Proteome of human A549 lung carcinoma cells exposed to DMSO or staurosporine [1-404 of 5658]

Human A549 lung carcinoma cells were grown in culture and treated for 24 hours with the DMSO vehicle or with staurosporine at 8 nM, 40 nM, 200 nM or 1 µM. Staurosporine is a broad, ATP-competitive kinase inhibitor that blocks many protein kinases and induces apoptosis at higher doses. Whole-cell lysates from all conditions were digested, labelled with isobaric tags and analysed together, so this page describes the average protein content of these cells across vehicle and drug exposure.

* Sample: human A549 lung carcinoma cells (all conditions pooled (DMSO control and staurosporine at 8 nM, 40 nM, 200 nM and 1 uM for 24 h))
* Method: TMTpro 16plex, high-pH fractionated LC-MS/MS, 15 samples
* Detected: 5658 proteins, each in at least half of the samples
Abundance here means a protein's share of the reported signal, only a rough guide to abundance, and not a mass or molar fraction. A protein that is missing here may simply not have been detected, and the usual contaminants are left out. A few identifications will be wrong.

PLEC (Plectin): 1.3%; ACTB (Actin, cytoplasmic 1): 1%; KRT18 (Keratin, type I cytoskeletal 18): 0.9%; FLNB (Filamin-B): 0.87%; ALDH1A1 (Aldehyde dehydrogenase 1A1): 0.86%; MYH9 (Myosin-9): 0.79%; FLNA (Filamin-A): 0.72%; ANXA2/ANXA2P2 (Annexin A2): 0.71%; KRT8 (Keratin, type II cytoskeletal 8): 0.69%; GAPDH (Glyceraldehyde-3-phosphate dehydrogenase): 0.65%; HSPA8 (Heat shock cognate 71 kDa protein): 0.58%; G6PD (Glucose-6-phosphate 1-dehydrogenase): 0.54%; ACTN4 (Alpha-actinin-4): 0.54%; PKM (Pyruvate kinase PKM): 0.5%.
EEF2 (Elongation factor 2): 0.46%; DYNC1H1 (Cytoplasmic dynein 1 heavy chain 1): 0.46%; TKT (Transketolase): 0.46%; SLC25A5 (ADP/ATP translocase 2): 0.45%; HSP90AA1 (Heat shock protein HSP 90-alpha): 0.43%; TUBB4B (Tubulin beta-4B chain): 0.43%; TUBA1B (Tubulin alpha-1B chain): 0.41%; AKR1B10 (Aldo-keto reductase family 1 member B10): 0.41%; ENO1 (Alpha-enolase): 0.41%; AHNAK (Neuroblast differentiation-associated protein AHNAK): 0.4%; HSPA5 (Endoplasmic reticulum chaperone BiP): 0.39%; ALDOA (Fructose-bisphosphate aldolase A): 0.39%; VCL (Vinculin): 0.35%; SPTBN1 (Spectrin beta chain, non-erythrocytic 1): 0.34%.
NPM1 (Nucleophosmin): 0.33%; PRKDC (DNA-dependent protein kinase catalytic subunit): 0.33%; H4C1 (Histone H4): 0.33%; CLTC (Clathrin heavy chain 1): 0.32%; LRPPRC (Leucine-rich PPR motif-containing protein, mitochondrial): 0.31%; VCP (Transitional endoplasmic reticulum ATPase): 0.3%; SPTAN1 (Spectrin alpha chain, non-erythrocytic 1): 0.3%; STIP1 (Stress-induced-phosphoprotein 1): 0.29%; RPS3A (Small ribosomal subunit protein eS1): 0.28%; MSN (Moesin): 0.28%; PGK1 (Phosphoglycerate kinase 1): 0.27%; TLN1 (Talin-1): 0.27%; PRDX1 (Peroxiredoxin-1): 0.27%; NCL (Nucleolin): 0.27%.
ALDH3A1 (Aldehyde dehydrogenase, dimeric NADP-preferring): 0.27%; HSPD1 (60 kDa heat shock protein, mitochondrial): 0.27%; MYOF (Myoferlin): 0.26%; EEF1A1/EEF1A1P5 (Elongation factor 1-alpha 1): 0.26%; LMNA (Prelamin-A/C): 0.26%; NME2/NME2P1 (Nucleoside diphosphate kinase B): 0.26%; HSP90B1 (Endoplasmin): 0.26%; HNRNPU (Heterogeneous nuclear ribonucleoprotein U): 0.26%; FASN (Fatty acid synthase): 0.24%; ANXA1 (Annexin A1): 0.24%; HNRNPA1/HNRNPA1L2 (Heterogeneous nuclear ribonucleoprotein A1): 0.24%; PDIA4 (Protein disulfide-isomerase A4): 0.24%; KRT7 (Keratin, type II cytoskeletal 7): 0.24%; HSPA1B/HSPA1A (Heat shock 70 kDa protein 1B): 0.23%.
PGD (6-phosphogluconate dehydrogenase, decarboxylating): 0.23%; GPI (Glucose-6-phosphate isomerase): 0.23%; LDHA (L-lactate dehydrogenase A chain): 0.23%; HSPA9 (Stress-70 protein, mitochondrial): 0.23%; VIM (Vimentin): 0.23%; AKR1B1 (Aldo-keto reductase family 1 member B1): 0.22%; HNRNPC (Heterogeneous nuclear ribonucleoproteins C1/C2): 0.22%; AKR1C1 (Aldo-keto reductase family 1 member C1): 0.21%; MDH2 (Malate dehydrogenase, mitochondrial): 0.21%; CFL1 (Cofilin-1): 0.21%; ACLY (ATP-citrate synthase): 0.21%; HSP90AB1 (Heat shock protein HSP 90-beta): 0.21%; P4HB (Protein disulfide-isomerase): 0.21%; RPL4 (Large ribosomal subunit protein uL4): 0.2%.
CCT8 (T-complex protein 1 subunit theta): 0.2%; RPS5 (Small ribosomal subunit protein uS7): 0.2%; ANXA5 (Annexin A5): 0.2%; PFN1 (Profilin-1): 0.2%; TPI1 (Triosephosphate isomerase): 0.2%; UGDH (UDP-glucose 6-dehydrogenase): 0.2%; HNRNPA2B1 (Heterogeneous nuclear ribonucleoproteins A2/B1): 0.19%; ANXA4 (Annexin A4): 0.19%; ATP5F1A (ATP synthase F(1) complex subunit alpha, mitochondrial): 0.19%; EEF1G (Elongation factor 1-gamma): 0.19%; EZR (Ezrin): 0.18%; ATP5F1B (ATP synthase F(1) complex subunit beta, mitochondrial): 0.18%; HNRNPM (Heterogeneous nuclear ribonucleoprotein M): 0.18%; RPL3 (Large ribosomal subunit protein uL3): 0.18%.
TXNRD1 (Thioredoxin reductase 1, cytoplasmic): 0.18%; SRSF6 (Serine/arginine-rich splicing factor 6): 0.18%; EIF5A/EIF5AL1 (Eukaryotic translation initiation factor 5A-1): 0.17%; HSPA4 (Heat shock 70 kDa protein 4): 0.17%; NQO1 (NAD(P)H dehydrogenase [quinone] 1): 0.17%; GDI2 (Rab GDP dissociation inhibitor beta): 0.17%; NONO (Non-POU domain-containing octamer-binding protein): 0.17%; H2BC12/H2BC12L (Histone H2B type 1-K): 0.17%; MTHFD1 (C-1-tetrahydrofolate synthase, cytoplasmic): 0.16%; RPL5 (Large ribosomal subunit protein uL18): 0.16%; RPS2 (Small ribosomal subunit protein uS5): 0.16%; TALDO1 (Transaldolase): 0.16%; CCT4 (T-complex protein 1 subunit delta): 0.16%; CCT2 (T-complex protein 1 subunit beta): 0.15%.
PFKP (ATP-dependent 6-phosphofructokinase, platelet type): 0.15%; RPL8 (Large ribosomal subunit protein uL2): 0.15%; PDIA3 (Protein disulfide-isomerase A3): 0.15%; DDX5 (Probable ATP-dependent RNA helicase DDX5): 0.15%; XRCC6 (X-ray repair cross-complementing protein 6): 0.15%; HSPE1 (10 kDa heat shock protein, mitochondrial): 0.15%; ITGB1 (Integrin beta-1): 0.15%; H3C1/H3-4 (Histone H3.1): 0.15%; RAN (GTP-binding nuclear protein Ran): 0.15%; S100A10 (Protein S100-A10): 0.14%; CCT5 (T-complex protein 1 subunit epsilon): 0.14%; MAP1B (Microtubule-associated protein 1B): 0.14%; PABPC1 (Polyadenylate-binding protein 1): 0.14%; PPIA (Peptidyl-prolyl cis-trans isomerase A): 0.14%.
CALR (Calreticulin): 0.14%; RPS4X (Small ribosomal subunit protein eS4, X isoform): 0.14%; RPL6 (Large ribosomal subunit protein eL6): 0.14%; CAD (Multifunctional protein CAD): 0.14%; CCT3 (T-complex protein 1 subunit gamma): 0.14%; HNRNPD (Heterogeneous nuclear ribonucleoprotein D0): 0.14%; RPS3 (Small ribosomal subunit protein uS3): 0.14%; SLC3A2 (Amino acid transporter heavy chain SLC3A2): 0.14%; EIF4A1 (Eukaryotic initiation factor 4A-I): 0.14%; EIF3A (Eukaryotic translation initiation factor 3 subunit A): 0.14%; CCT7 (T-complex protein 1 subunit eta): 0.13%; AARS1 (Alanine--tRNA ligase, cytoplasmic): 0.13%; EPRS1 (Bifunctional glutamate/proline--tRNA ligase): 0.13%; IMMT (MICOS complex subunit MIC60): 0.13%.
HNRNPK (Heterogeneous nuclear ribonucleoprotein K): 0.13%; YWHAE (14-3-3 protein epsilon): 0.13%; IQGAP1 (Ras GTPase-activating-like protein IQGAP1): 0.13%; MYO1C (Unconventional myosin-Ic): 0.13%; FKBP4 (Peptidyl-prolyl cis-trans isomerase FKBP4): 0.13%; NAMPT (Nicotinamide phosphoribosyltransferase): 0.13%; RARS1 (Arginine--tRNA ligase, cytoplasmic): 0.13%; COPA (Coatomer subunit alpha): 0.12%; KPNB1 (Importin subunit beta-1): 0.12%; H2AC20/H2AC18/H2AC14/… (Histone H2A type 2-C): 0.12%; LMNB1 (Lamin-B1): 0.12%; PLS3 (Plastin-3): 0.12%; AHCY (Adenosylhomocysteinase): 0.12%; GCN1 (Stalled ribosome sensor GCN1): 0.12%.
SFPQ (Splicing factor, proline- and glutamine-rich): 0.12%; RPL7 (Large ribosomal subunit protein uL30): 0.12%; MAP4 (Microtubule-associated protein 4): 0.12%; KIF5B (Kinesin-1 heavy chain): 0.12%; PYGB (Glycogen phosphorylase, brain form): 0.12%; HSPH1 (Heat shock protein 105 kDa): 0.12%; TPR (Nucleoprotein TPR): 0.12%; IARS1 (Isoleucine--tRNA ligase, cytoplasmic): 0.12%; RPS7 (Small ribosomal subunit protein eS7): 0.12%; CTTN (Src substrate cortactin): 0.12%; TCP1 (T-complex protein 1 subunit alpha): 0.12%; EIF4G1 (Eukaryotic translation initiation factor 4 gamma 1): 0.12%; EIF3C/EIF3CL (Eukaryotic translation initiation factor 3 subunit C): 0.11%; RPS6 (Small ribosomal subunit protein eS6): 0.11%.
DHX9 (ATP-dependent RNA helicase A): 0.11%; TUFM (Elongation factor Tu, mitochondrial): 0.11%; FUBP1 (Far upstream element-binding protein 1): 0.11%; GANAB (Neutral alpha-glucosidase AB): 0.11%; ATIC (Bifunctional purine biosynthesis protein ATIC): 0.11%; RPS16 (Small ribosomal subunit protein uS9): 0.11%; CCT6A (T-complex protein 1 subunit zeta): 0.11%; PARP1 (Poly [ADP-ribose] polymerase 1): 0.11%; ACTN1 (Alpha-actinin-1): 0.1%; RPL26 (Large ribosomal subunit protein uL24): 0.1%; DDX3X (ATP-dependent RNA helicase DDX3X): 0.1%; CAND1 (Cullin-associated NEDD8-dissociated protein 1): 0.1%; PRPF8 (Pre-mRNA-processing-splicing factor 8): 0.1%; LDHB (L-lactate dehydrogenase B chain): 0.1%.
RAB1A (Ras-related protein Rab-1A): 0.1%; RPL11 (Large ribosomal subunit protein uL5): 0.1%; UQCRC1 (Cytochrome b-c1 complex subunit 1, mitochondrial): 0.1%; SLC25A3 (Solute carrier family 25 member 3): 0.1%; RPL19 (Large ribosomal subunit protein eL19): 0.1%; PRDX6 (Peroxiredoxin-6): 0.1%; CSE1L (Exportin-2): 0.1%; RPS9 (Small ribosomal subunit protein uS4): 0.1%; RPS27A/UBB/UBC (Ubiquitin-ribosomal protein eS31 fusion protein): 0.1%; TOP2A (DNA topoisomerase 2-alpha): 0.1%; TPM2 (Tropomyosin beta chain): 0.1%; UBA1 (Ubiquitin-like modifier-activating enzyme 1): 0.1%; ATP2A2 (Sarcoplasmic/endoplasmic reticulum calcium ATPase 2): 0.099%; SRSF1 (Serine/arginine-rich splicing factor 1): 0.099%.
KHSRP (Far upstream element-binding protein 2): 0.099%; MATR3 (Matrin-3): 0.099%; WDR1 (WD repeat-containing protein 1): 0.098%; HADHB (Trifunctional enzyme subunit beta, mitochondrial): 0.098%; RACK1 (Small ribosomal subunit protein RACK1): 0.097%; PAICS (Bifunctional phosphoribosylaminoimidazole carboxylase/phosphoribosylaminoimidazole succinocarboxamide synthetase): 0.097%; KTN1 (Kinectin): 0.097%; RRBP1 (Ribosome-binding protein 1): 0.096%; CS (Citrate synthase, mitochondrial): 0.096%; CAP1 (Adenylyl cyclase-associated protein 1): 0.096%; CAPN2 (Calpain-2 catalytic subunit): 0.095%; DARS1 (Aspartate--tRNA ligase, cytoplasmic): 0.095%; MDH1 (Malate dehydrogenase, cytoplasmic): 0.095%; PDCD6IP (Programmed cell death 6-interacting protein): 0.095%.
HADHA (Trifunctional enzyme subunit alpha, mitochondrial): 0.094%; PPA1 (Inorganic pyrophosphatase): 0.094%; COPB2 (Coatomer subunit beta'): 0.093%; CANX (Calnexin): 0.093%; TARS1 (Threonine--tRNA ligase 1, cytoplasmic): 0.093%; HNRNPA3 (Heterogeneous nuclear ribonucleoprotein A3): 0.093%; RPL12 (Large ribosomal subunit protein uL11): 0.092%; RPLP0/RPLP0P6 (Large ribosomal subunit protein uL10): 0.092%; RPS19 (Small ribosomal subunit protein eS19): 0.092%; RPS17 (Small ribosomal subunit protein eS17): 0.092%; RPS18 (Small ribosomal subunit protein uS13): 0.091%; XRCC5 (X-ray repair cross-complementing protein 5): 0.091%; SYNCRIP (Heterogeneous nuclear ribonucleoprotein Q): 0.091%; IDH1 (Isocitrate dehydrogenase [NADP] cytoplasmic): 0.091%.
ATP1A1 (Sodium/potassium-transporting ATPase subunit alpha-1): 0.091%; RPL14 (Large ribosomal subunit protein eL14): 0.09%; UCHL1 (Ubiquitin carboxyl-terminal hydrolase isozyme L1): 0.09%; MYH10 (Myosin-10): 0.089%; PA2G4 (Proliferation-associated protein 2G4): 0.089%; LTA4H (Leukotriene A-4 hydrolase): 0.089%; TGM2 (Protein-glutamine gamma-glutamyltransferase 2): 0.089%; SNRNP200 (U5 small nuclear ribonucleoprotein 200 kDa helicase): 0.089%; YWHAZ (14-3-3 protein zeta/delta): 0.089%; RPL35 (Large ribosomal subunit protein uL29): 0.089%; HNRNPL (Heterogeneous nuclear ribonucleoprotein L): 0.088%; RPL10 (Large ribosomal subunit protein uL16): 0.088%; VDAC1 (Non-selective voltage-gated ion channel VDAC1): 0.088%; EIF4B (Eukaryotic translation initiation factor 4B): 0.087%.
ECHS1 (Enoyl-CoA hydratase, mitochondrial): 0.087%; RPS11 (Small ribosomal subunit protein uS17): 0.087%; PHB2 (Prohibitin-2): 0.087%; PPIB (Peptidyl-prolyl cis-trans isomerase B): 0.086%; AHNAK2 (Protein AHNAK2): 0.086%; NUDC (Nuclear migration protein nudC): 0.085%; NPEPPS (Puromycin-sensitive aminopeptidase): 0.085%; SRSF3 (Serine/arginine-rich splicing factor 3): 0.085%; SLC25A6 (ADP/ATP translocase 3): 0.085%; SND1 (Staphylococcal nuclease domain-containing protein 1): 0.085%; S100A4 (Protein S100-A4): 0.085%; PGAM1 (Phosphoglycerate mutase 1): 0.085%; H1-4 (Histone H1.4): 0.084%; NARS1 (Asparagine--tRNA ligase, cytoplasmic): 0.084%.
RPN1 (Dolichyl-diphosphooligosaccharide--protein glycosyltransferase subunit 1): 0.084%; SEPTIN9 (Septin-9): 0.084%; DPYSL2 (Dihydropyrimidinase-related protein 2): 0.083%; PSMC1 (26S proteasome regulatory subunit 4): 0.083%; PSMA7 (Proteasome subunit alpha type-7): 0.083%; NUMA1 (Nuclear mitotic apparatus protein 1): 0.082%; LARS1 (Leucine--tRNA ligase, cytoplasmic): 0.082%; FKBP3 (Peptidyl-prolyl cis-trans isomerase FKBP3): 0.081%; SFN (14-3-3 protein sigma): 0.081%; AKR1C3 (Aldo-keto reductase family 1 member C3): 0.081%; RPL24 (Large ribosomal subunit protein eL24): 0.081%; SSRP1 (FACT complex subunit SSRP1): 0.08%; ILF3 (Interleukin enhancer-binding factor 3): 0.08%; MYO1B (Unconventional myosin-Ib): 0.08%.
RPL15 (Large ribosomal subunit protein eL15): 0.08%; EFTUD2 (116 kDa U5 small nuclear ribonucleoprotein component): 0.08%; GART (Trifunctional purine biosynthetic protein adenosine-3): 0.08%; TAGLN2 (Transgelin-2): 0.079%; DDX46 (Probable ATP-dependent RNA helicase DDX46): 0.079%; MCM7 (DNA replication licensing factor MCM7): 0.078%; IPO5 (Importin-5): 0.078%; HMGB1/HMGB1P1 (High mobility group protein B1): 0.078%; GOT2 (Aspartate aminotransferase, mitochondrial): 0.078%; PDIA6 (Protein disulfide-isomerase A6): 0.077%; DDB1 (DNA damage-binding protein 1): 0.077%; EHD1 (EH domain-containing protein 1): 0.077%; SEPTIN2 (Septin-2): 0.076%; ARCN1 (Coatomer subunit delta): 0.076%.
MCM4 (DNA replication licensing factor MCM4): 0.076%; RBMX/RBMXL1 (RNA-binding motif protein, X chromosome): 0.076%; UQCRC2 (Cytochrome b-c1 complex subunit 2, mitochondrial): 0.075%; KRT19 (Keratin, type I cytoskeletal 19): 0.075%; PSMA3 (Proteasome subunit alpha type-3): 0.075%; HDLBP (Vigilin): 0.075%; PEBP1 (Phosphatidylethanolamine-binding protein 1): 0.075%; RPL23A (Large ribosomal subunit protein uL23): 0.074%; HUWE1 (E3 ubiquitin-protein ligase HUWE1): 0.074%; RPL27 (Large ribosomal subunit protein eL27): 0.074%; NOP56 (Nucleolar protein 56): 0.074%; RPL7A (Large ribosomal subunit protein eL8): 0.073%; CKAP4 (Cytoskeleton-associated protein 4): 0.073%; PCBP1 (Poly(rC)-binding protein 1): 0.072%.
TPM1 (Tropomyosin alpha-1 chain): 0.072%; XPO1 (Exportin-1): 0.072%; RPS8 (Small ribosomal subunit protein eS8): 0.072%; NAA15 (N-alpha-acetyltransferase 15, NatA auxiliary subunit): 0.072%; CBR1 (Carbonyl reductase [NADPH] 1): 0.071%; CHORDC1 (Cysteine and histidine-rich domain-containing protein 1): 0.071%; RNH1 (Ribonuclease inhibitor): 0.071%; EEF1D (Elongation factor 1-delta): 0.07%; RUVBL2 (RuvB-like 2): 0.07%; YWHAG (14-3-3 protein gamma): 0.07%; ANXA3 (Annexin A3): 0.07%; RPS23 (Small ribosomal subunit protein uS12): 0.07%; PSMC6 (26S proteasome regulatory subunit 10B): 0.069%; FSCN1 (Fascin): 0.068%.
SF3B3 (Splicing factor 3B subunit 3): 0.068%; GFPT1 (Glutamine--fructose-6-phosphate aminotransferase [isomerizing] 1): 0.068%; RANBP2 (E3 SUMO-protein ligase RanBP2): 0.067%; HNRNPR (Heterogeneous nuclear ribonucleoprotein R): 0.067%; COPG1 (Coatomer subunit gamma-1): 0.067%; LGALS1 (Galectin-1): 0.066%; SEC31A (Protein transport protein Sec31A): 0.066%; KYNU (Kynureninase): 0.066%; PFAS (Phosphoribosylformylglycinamidine synthase): 0.066%; GLS (Glutaminase kidney isoform, mitochondrial): 0.066%; MCM3 (DNA replication licensing factor MCM3): 0.066%; TXN (Thioredoxin): 0.065%; DDX1 (ATP-dependent RNA helicase DDX1): 0.065%; UBE2N/UBE2NL (Ubiquitin-conjugating enzyme E2 N): 0.065%.
GSPT1 (Eukaryotic peptide chain release factor GTP-binding subunit ERF3A): 0.065%; MYL6 (Myosin light polypeptide 6): 0.065%; EIF5B (Eukaryotic translation initiation factor 5B): 0.065%; TUBB (Tubulin beta chain): 0.065%; ASPH (Aspartyl/asparaginyl beta-hydroxylase): 0.065%; PSMD1 (26S proteasome non-ATPase regulatory subunit 1): 0.064%; RBM14 (RNA-binding protein 14): 0.064%; TOP1 (DNA topoisomerase 1): 0.064%; RPSA (Small ribosomal subunit protein uS2): 0.064%; SSB (Lupus La protein): 0.064%; RANBP1 (Ran-specific GTPase-activating protein): 0.064%; NOP2 (28S rRNA (cytosine(4447)-C(5))-methyltransferase): 0.064%; MAT2A (S-adenosylmethionine synthase isoform type-2): 0.064%; TJP1 (Tight junction protein 1): 0.063%.
ACTR3 (Actin-related protein 3): 0.063%; ITGAV (Integrin alpha-V): 0.063%; LUC7L2 (Putative RNA-binding protein Luc7-like 2): 0.063%; EIF4A3 (Eukaryotic initiation factor 4A-III): 0.063%; DDX21 (Nucleolar RNA helicase 2): 0.063%; COTL1 (Coactosin-like protein): 0.062%; EIF3L (Eukaryotic translation initiation factor 3 subunit L): 0.062%; STRAP (Serine-threonine kinase receptor-associated protein): 0.062%; MVP (Major vault protein): 0.062%; SQOR (Sulfide:quinone oxidoreductase, mitochondrial): 0.062%; EIF3B (Eukaryotic translation initiation factor 3 subunit B): 0.062%; AP2B1 (AP-2 complex subunit beta): 0.062%; SHMT2 (Serine hydroxymethyltransferase, mitochondrial): 0.061%; TBCB (Tubulin-folding cofactor B): 0.061%.
SUPT16H (FACT complex subunit SPT16): 0.061%; PHB1 (Prohibitin 1): 0.061%; STAT1 (Signal transducer and activator of transcription 1-alpha/beta): 0.061%; PSMD2 (26S proteasome non-ATPase regulatory subunit 2): 0.061%; PSMC3 (26S proteasome regulatory subunit 6A): 0.061%; ARPC1B (Actin-related protein 2/3 complex subunit 1B): 0.061%; S100A6 (Protein S100-A6): 0.061%; BCAP31 (B-cell receptor-associated protein 31): 0.06%; S100A11 (Protein S100-A11): 0.06%; XRN2 (5'-3' exoribonuclease 2): 0.06%; CTPS1 (CTP synthase 1): 0.06%; TXNDC5 (Thioredoxin domain-containing protein 5): 0.06%; YWHAQ (14-3-3 protein theta): 0.06%; PCBD1 (Pterin-4-alpha-carbinolamine dehydratase): 0.06%.
CLIC1 (Chloride intracellular channel protein 1): 0.06%; DLD (Dihydrolipoyl dehydrogenase, mitochondrial): 0.06%; NSUN2 (RNA cytosine C(5)-methyltransferase NSUN2): 0.059%; ARF1/ARF3 (ADP-ribosylation factor 1): 0.059%; ANXA6 (Annexin A6): 0.059%; TRAP1 (Heat shock protein 75 kDa, mitochondrial): 0.059%; CTNNA1 (Catenin alpha-1): 0.059%; EGFR (Epidermal growth factor receptor): 0.059%; NASP (Nuclear autoantigenic sperm protein): 0.059%; RPL9 (Large ribosomal subunit protein uL6): 0.058%; RPS14 (Small ribosomal subunit protein uS11): 0.058%; FABP5 (Fatty acid-binding protein 5): 0.058%; BZW1 (eIF5-mimic protein 2): 0.058%; EEF1B2 (Elongation factor 1-beta): 0.058%.
DNM1 (Dynamin-1): 0.058%; RPL10A (Large ribosomal subunit protein uL1): 0.058%; SF3B2 (Splicing factor 3B subunit 2): 0.058%; HNRNPUL2 (Heterogeneous nuclear ribonucleoprotein U-like protein 2): 0.057%; RNF213 (E3 ubiquitin-protein ligase RNF213): 0.057%; RAB7A (Ras-related protein Rab-7a): 0.057%; PACSIN2 (Protein kinase C and casein kinase substrate in neurons protein 2): 0.057%; HNRNPDL (Heterogeneous nuclear ribonucleoprotein D-like): 0.057%; PPP2R1A (Serine/threonine-protein phosphatase 2A 65 kDa regulatory subunit A alpha isoform): 0.057%; PRPS1 (Ribose-phosphate pyrophosphokinase 1): 0.057%; DNM1L (Dynamin-1-like protein): 0.057%; DSTN (Destrin): 0.057%; TPM4 (Tropomyosin alpha-4 chain): 0.056%; DNAJA2 (DnaJ homolog subfamily A member 2): 0.056%.
DDX39B (Spliceosome RNA helicase DDX39B): 0.056%; PPM1G (Protein phosphatase 1G): 0.056%; CTNND1 (Catenin delta-1): 0.056%; PSMA4 (Proteasome subunit alpha type-4): 0.056%; CAVIN1 (Caveolae-associated protein 1): 0.056%; PHGDH (D-3-phosphoglycerate dehydrogenase): 0.056%; SMARCA5 (SWI/SNF-related matrix-associated actin-dependent regulator of chromatin subfamily A member 5): 0.056%; ANP32A (Acidic leucine-rich nuclear phosphoprotein 32 family member A): 0.056%; MYL12A/MYL12B (Myosin regulatory light chain 12A): 0.056%; TFRC (Transferrin receptor protein 1): 0.055%; EIF2S1 (Eukaryotic translation initiation factor 2 subunit 1): 0.055%; QARS1 (Glutamine--tRNA ligase): 0.055%; RPS12 (Small ribosomal subunit protein eS12): 0.055%; RPS15A (Small ribosomal subunit protein uS8): 0.055%.
RPS24 (Small ribosomal subunit protein eS24): 0.055%; CAPRIN1 (Caprin-1): 0.055%; PARK7 (Parkinson disease protein 7): 0.054%; PSMD3 (26S proteasome non-ATPase regulatory subunit 3): 0.054%; PSMA1 (Proteasome subunit alpha type-1): 0.054%; SET/SETSIP (Protein SET): 0.054%; PLOD2 (Procollagen-lysine,2-oxoglutarate 5-dioxygenase 2): 0.054%; PCNA (Proliferating cell nuclear antigen): 0.054%; IMPDH2 (Inosine-5'-monophosphate dehydrogenase 2): 0.054%; HNRNPUL1 (Heterogeneous nuclear ribonucleoprotein U-like protein 1): 0.054%; RPL18A (Large ribosomal subunit protein eL20): 0.054%; PSMD13 (26S proteasome non-ATPase regulatory subunit 13): 0.054%.

The most abundant proteins are those expected of an epithelial carcinoma line: the simple-epithelium keratins KRT8 and KRT18, actin, filamins, plectin and glycolytic enzymes. Detoxifying and NADPH-producing enzymes such as ALDH1A1, AKR1B10, ALDH3A1, G6PD and transketolase rank unusually high, consistent with the strong NRF2 antioxidant-response activity known for A549 cells. Because drug-treated samples are pooled with controls, levels reflect a mixture of conditions and not untreated cells alone.